Protein abundance in Saccharomyces cerevisiae cells at 25 °C under proteasome inhibition with bortezomib (rows 1–263 of 1846)

Baker's yeast cultures were grown at 25 °C and treated with the proteasome inhibitor bortezomib for about an hour before harvest, and total cell lysates were analysed. Bortezomib blocks the proteasome's peptidase activity, so proteins normally degraded by the ubiquitin–proteasome system can build up. These cells are the unstressed baseline for a heat shock experiment.

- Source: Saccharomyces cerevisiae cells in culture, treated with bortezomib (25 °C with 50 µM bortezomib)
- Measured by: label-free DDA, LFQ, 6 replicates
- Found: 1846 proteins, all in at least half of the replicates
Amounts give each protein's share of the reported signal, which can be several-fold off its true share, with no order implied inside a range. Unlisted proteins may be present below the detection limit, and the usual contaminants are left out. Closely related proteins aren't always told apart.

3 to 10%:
Pyruvate kinase 1 (CDC19); Enolase 2 (ENO2); Phosphoglycerate kinase (PGK1); Ribosome-associated molecular chaperone SSB2 (SSB2); Elongation factor 1-alpha (TEF1).

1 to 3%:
Alcohol dehydrogenase 1 (ADH1); Elongation factor 2 (EFT1); ATP-dependent molecular chaperone HSC82 (HSC82); Pyruvate decarboxylase isozyme 1 (PDC1); Large ribosomal subunit protein uL4A (RPL4A); Large ribosomal subunit protein uL10 (RPP0); Large ribosomal subunit protein P2B (RPP2B); Small ribosomal subunit protein uS3 (RPS3); Small ribosomal subunit protein eS6B (RPS6B/RPS6A); Heat shock protein SSA1 (SSA1).

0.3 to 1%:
Magnesium-activated aldehyde dehydrogenase, cytosolic (ALD6); ATP synthase subunit alpha, mitochondrial (ATP1); ATP synthase subunit beta, mitochondrial (ATP2); Cell division control protein 48 (CDC48); Cystathionine beta-synthase (CYS4); Fructose-bisphosphate aldolase (FBA1); 6-phosphogluconate dehydrogenase, decarboxylating 1 (GND1); Heat shock protein 60, mitochondrial (HSP60); Eukaryotic translation initiation factor 5A-1 (HYP2); Inosine-5'-monophosphate dehydrogenase 3 (IMD3); Glucose-6-phosphate isomerase (PGI1); Non-selective voltage-gated ion channel 1 (POR1); Mannose-1-phosphate guanyltransferase (PSA1); Large ribosomal subunit protein uL5A (RPL11A/RPL11B); Large ribosomal subunit protein uL11B (RPL12B/RPL12A); Large ribosomal subunit protein eL13B (RPL13B/RPL13A); Large ribosomal subunit protein uL13B (RPL16B); Large ribosomal subunit protein uL22B (RPL17B/RPL17A); Large ribosomal subunit protein eL24A (RPL24A/RPL24B); Large ribosomal subunit protein uL15 (RPL28); Large ribosomal subunit protein uL2B (RPL2B/RPL2A); Large ribosomal subunit protein uL30A (RPL7A); Large ribosomal subunit protein eL8B (RPL8B/RPL8A); Large ribosomal subunit protein P2A (RPP2A); Small ribosomal subunit protein uS2B (RPS0B); Small ribosomal subunit protein eS12 (RPS12); Small ribosomal subunit protein uS15 (RPS13); Small ribosomal subunit protein uS9B (RPS16B/RPS16A); Small ribosomal subunit protein eS17B (RPS17B/RPS17A).
Small ribosomal subunit protein eS19B (RPS19B/RPS19A); Small ribosomal subunit protein eS1B (RPS1B); Small ribosomal subunit protein eS24B (RPS24B/RPS24A); Small ribosomal subunit protein eS4B (RPS4B/RPS4A); Small ribosomal subunit protein uS7 (RPS5); Small ribosomal subunit protein eS7A (RPS7A); Small ribosomal subunit protein eS8B (RPS8B/RPS8A); Small ribosomal subunit protein uS4B (RPS9B/RPS9A); Superoxide dismutase [Cu-Zn] (SOD1); Heat shock protein SSA2 (SSA2); Import motor subunit, mitochondrial (SSC1); Heat shock protein homolog SSE1 (SSE1); Ribosome-associated complex subunit SSZ1 (SSZ1); Suppressor protein STM1 (STM1); Glyceraldehyde-3-phosphate dehydrogenase 2 (TDH2); Elongation factor 1-gamma 2 (TEF4); ATP-dependent RNA helicase eIF4A (TIF1); Triosephosphate isomerase (TPI1); Multifunctional protein URA2 (URA2); Elongation factor 3A (YEF3).

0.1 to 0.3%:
Acetyl-CoA carboxylase (ACC1); Actin (ACT1); Adenylosuccinate synthetase (ADE12); Bifunctional purine biosynthesis protein ADE17 (ADE17); C-1-tetrahydrofolate synthase, cytoplasmic (ADE3); Bifunctional purine biosynthetic protein ADE5,7 (ADE57); Phosphoribosylformylglycinamidine synthase (ADE6); Alanine--tRNA ligase, mitochondrial (ALA1); Small ribosomal subunit protein RACK1 (ASC1); Nuclear segregation protein BFR1 (BFR1).
T-complex protein 1 subunit beta (CCT2); Leucine--tRNA ligase, cytoplasmic (CDC60); Cofilin (COF1); ATP-dependent RNA helicase DED1 (DED1); Asparagine--tRNA ligase, cytoplasmic (DED81); Aspartate--tRNA ligase, cytoplasmic (DPS1); Cell wall protein ECM33 (ECM33); Enolase 1 (ENO1); Acetyl-CoA acetyltransferase (ERG10); Hydroxymethylglutaryl-CoA synthase (ERG13).
Fatty acid synthase subunit beta (FAS1); Fatty acid synthase subunit alpha (FAS2); Phenylalanine--tRNA ligase beta subunit (FRS1); Eukaryotic translation initiation factor 2 subunit gamma (GCD11); eIF-2-alpha kinase activator GCN1 (GCN1); NADP-specific glutamate dehydrogenase 1 (GDH1/GDH3); Phosphoglycerate mutase 1 (GPM1); Glycerol-1-phosphate phosphohydrolase 2 (GPP2); Glutamate--tRNA ligase, cytoplasmic (GUS1); Histone H4 (HHF1).
Heat shock protein 104 (HSP104); Histone H2A.2 (HTA2/HTA1); Hexokinase-2 (HXK2); Acetolactate synthase catalytic subunit, mitochondrial (ILV2); Ketol-acid reductoisomerase, mitochondrial (ILV5); Inorganic pyrophosphatase (IPP1); Importin subunit beta-4 (KAP123); Endoplasmic reticulum chaperone BiP (KAR2); Lysine--tRNA ligase, cytoplasmic (KRS1); Sphingolipid long chain base-responsive protein LSP1 (LSP1).
Homocitrate synthase, mitochondrial (LYS21); Malate dehydrogenase, mitochondrial (MDH1); 5-methyltetrahydropteroyltriglutamate--homocysteine methyltransferase (MET6); Protein MMF1, mitochondrial (MMF1); DNA mismatch repair protein MSH6 (MSH6); [NU+] prion formation protein 1 (NEW1); Nucleolar protein 56 (NOP56); Nucleolar protein 58 (NOP58); Nuclear localization sequence-binding protein (NSR1); Obg-like ATPase 1 (OLA1).
Polyadenylate-binding protein, cytoplasmic and nuclear (PAB1); ATP-dependent 6-phosphofructokinase subunit alpha (PFK1); ATP-dependent 6-phosphofructokinase subunit beta (PFK2); Sphingolipid long chain base-responsive protein PIL1 (PIL1); Plasma membrane ATPase 1 (PMA1/PMA2); Ribonucleoside-diphosphate reductase small chain 1 (RNR2); Large ribosomal subunit protein uL16 (RPL10); Large ribosomal subunit protein eL14B (RPL14B/RPL14A); Large ribosomal subunit protein uL13A (RPL16A); Large ribosomal subunit protein eL18B (RPL18B/RPL18A).
Large ribosomal subunit protein eL20B (RPL20B/RPL20A); Large ribosomal subunit protein uL24B (RPL26B/RPL26A); Large ribosomal subunit protein eL27B (RPL27B/RPL27A); Large ribosomal subunit protein eL30 (RPL30); Large ribosomal subunit protein uL29B (RPL35B/RPL35A); Large ribosomal subunit protein uL18 (RPL5); Large ribosomal subunit protein eL6B (RPL6B); Small ribosomal subunit protein uS13B (RPS18B/RPS18A); Small ribosomal subunit protein eS1A (RPS1A); Small ribosomal subunit protein uS5 (RPS2).
Small ribosomal subunit protein uS8B (RPS22B/RPS22A); Small ribosomal subunit protein eS30B (RPS30B/RPS30A); Small ribosomal subunit protein eS7B (RPS7B); Reticulon-like protein 1 (RTN1); Adenosylhomocysteinase (SAH1); S-adenosylmethionine synthase 2 (SAM2); Small COPII coat GTPase SAR1 (SAR1); Protein SCP160 (SCP160); Phosphomannomutase (SEC53); Serine--tRNA ligase, cytoplasmic (SES1).
Ribosome-associated molecular chaperone SSB1 (SSB1); ATP-dependent RNA helicase SUB2 (SUB2); Eukaryotic peptide chain release factor subunit 1 (SUP45); Transaldolase (TAL1); Threonine--tRNA ligase, cytoplasmic (THS1); Transketolase 1 (TKL1); Translationally-controlled tumor protein homolog (TMA19); Thioredoxin-2 (TRX2); Peroxiredoxin TSA1 (TSA1); UTP--glucose-1-phosphate uridylyltransferase (UGP1).
Valine--tRNA ligase, mitochondrial (VAS1); V-type proton ATPase catalytic subunit A (VMA1); V-type proton ATPase subunit B (VMA2); V-type proton ATPase subunit E (VMA4); Vacuolar protein sorting-associated protein 1 (VPS1); Putative uncharacterized protein YCL042W (YCL042W); Arginine--tRNA ligase, cytoplasmic (YDR341C); Flavohemoprotein (YHB1); Putative proline--tRNA ligase YHR020W (YHR020W); NADP-dependent 3-hydroxy acid dehydrogenase (YMR226C).
RNA annealing protein YRA1 (YRA1).

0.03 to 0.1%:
Aspartate aminotransferase, cytoplasmic (AAT2); Actin-binding protein (ABP1); Acetyl-coenzyme A synthetase 2 (ACS2); Phosphoribosylaminoimidazole-succinocarboxamide synthase (ADE1); Potassium-activated aldehyde dehydrogenase, mitochondrial (ALD4); ABC transporter ATP-binding protein ARB1 (ARB1); Pentafunctional AROM polypeptide (ARO1); Phospho-2-dehydro-3-deoxyheptonate aldolase, tyrosine-inhibited (ARO4); Aromatic/aminoadipate aminotransferase 1 (ARO8); Branched-chain-amino-acid aminotransferase, cytosolic (BAT2); Elongation factor 1-gamma 1 (CAM1); Ornithine aminotransferase (CAR2); T-complex protein 1 subunit gamma (CCT3); T-complex protein 1 subunit delta (CCT4); T-complex protein 1 subunit zeta (CCT6).
T-complex protein 1 subunit eta (CCT7); T-complex protein 1 subunit theta (CCT8); Calmodulin (CMD1); Cytochrome b-c1 complex subunit 1, mitochondrial (COR1); Cystathionine gamma-lyase (CYS3); Dihydroxyacetone kinase 1 (DAK1); Dolichol-phosphate mannosyltransferase (DPM1); EH domain-containing and endocytosis protein 1 (EDE1); Nascent polypeptide-associated complex subunit alpha (EGD2); Fumarate reductase 1 (FRD1); Phenylalanine--tRNA ligase alpha subunit (FRS2); Glutamine--fructose-6-phosphate aminotransferase [isomerizing] (GFA1); Glutamine--tRNA ligase (GLN4); Glutamate synthase [NADH] (GLT1); Glycerol-1-phosphate phosphohydrolase 1 (GPP1).
Glycine--tRNA ligase 1, mitochondrial (GRS1); Guanylate kinase (GUK1); Protein GVP36 (GVP36); Histidine biosynthesis trifunctional protein (HIS4); Aspartate-semialdehyde dehydrogenase (HOM2); Homoserine dehydrogenase (HOM6); 10 kDa heat shock protein, mitochondrial (HSP10); Histidine--tRNA ligase, mitochondrial (HTS1); Isoleucine--tRNA ligase, cytoplasmic (ILS1); Threonine dehydratase, mitochondrial (ILV1); Dihydroxy-acid dehydratase, mitochondrial (ILV3); Dihydrolipoyllysine-residue acetyltransferase component of pyruvate dehydrogenase complex, mitochondrial (LAT1); Dihydrolipoyl dehydrogenase, mitochondrial (LPD1); Homoisocitrate dehydrogenase, mitochondrial (LYS12); Methionine--tRNA ligase, cytoplasmic (MES1).
Mitochondrial phosphate carrier protein (MIR1); C-1-tetrahydrofolate synthase, mitochondrial (MIS1); Myosin light chain 1 (MLC1); Maintenance of telomere capping protein 1 (MTC1); Eukaryotic translation initiation factor 3 subunit C (NIP1); Nucleolar protein 12 (NOP12); Serine/arginine (SR)-type shuttling mRNA binding protein NPL3 (NPL3); NADPH dehydrogenase 2 (OYE2); Pyruvate dehydrogenase E1 component subunit beta, mitochondrial (PDB1); Protein disulfide-isomerase (PDI1); ADP,ATP carrier protein 2 (PET9); Mannose-6-phosphate isomerase (PMI40); Cytochrome b-c1 complex subunit 2, mitochondrial (QCR2); UV excision repair protein RAD23 (RAD23); 6,7-dimethyl-8-ribityllumazine synthase (RIB4).
Translation initiation factor RLI1 (RLI1); Ran GTPase-activating protein 1 (RNA1); Eukaryotic translation initiation factor 3 subunit A (RPG1); Large ribosomal subunit protein uL23 (RPL25); Large ribosomal subunit protein eL31B (RPL31B/RPL31A); Large ribosomal subunit protein eL33B (RPL33B); Large ribosomal subunit protein eL36B (RPL36B); Large ribosomal subunit protein eL38 (RPL38); Large ribosomal subunit protein uL4B (RPL4B); 26S proteasome regulatory subunit RPN2 (RPN2); Small ribosomal subunit protein uS10 (RPS20); Small ribosomal subunit protein eS28A (RPS28A/RPS28B); rRNA biogenesis protein RRP5 (RRP5); Fimbrin (SAC6); Coatomer subunit gamma (SEC21).
Coatomer subunit beta (SEC26); Serine hydroxymethyltransferase, mitochondrial (SHM1); Serine hydroxymethyltransferase, cytosolic (SHM2); Structural maintenance of chromosomes protein 3 (SMC3); Spermidine synthase SPE3 (SPE3); RNA-binding protein SRO9 (SRO9); Adenylyl cyclase-associated protein (SRV2); Eukaryotic translation initiation factor 2 subunit beta (SUI3); Threonine synthase (THR4); Eukaryotic translation initiation factor 5 (TIF5); Mitochondrial import receptor subunit TOM70 (TOM70); Alpha,alpha-trehalose-phosphate synthase [UDP-forming] 56 kDa subunit (TPS1); Tryptophan synthase (TRP5); Thioredoxin reductase 1 (TRR1); Tubulin beta chain (TUB2).
Transposon Ty1-DR4 Gag-Pol polyprotein (TY1B-DR4/TY1B-DR3/TY1B-PL/…); Tyrosine--tRNA ligase, cytoplasmic (TYS1); Ubiquitin-activating enzyme E1 1 (UBA1); Transcriptional modulator WTM1 (WTM1); Nucleoside diphosphate kinase (YNK1); Cysteine--tRNA ligase (YNL247W); Protein ZEO1 (ZEO1); Zuotin (ZUO1).

The most abundant proteins are glycolytic and fermentative enzymes (phosphoglycerate kinase PGK1, pyruvate kinase CDC19, enolase ENO2, ADH1, PDC1), translation elongation factors, and many ribosomal proteins, as expected for yeast growing on glucose. The ribosome-associated Hsp70 SSB2, cytosolic Hsp70 SSA1 and Hsp90 HSC82 are also near the top.